TG 17:0_18:2_18:3

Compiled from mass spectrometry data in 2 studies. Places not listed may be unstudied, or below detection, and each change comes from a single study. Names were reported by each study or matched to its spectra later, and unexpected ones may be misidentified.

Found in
- aerial parts (Arabidopsis thaliana): 1 study
- whole body (Haemonchus contortus): 1 study
- aerial parts (Oryza sativa): 1 study
- aerial parts (Solanum melongena): 1 study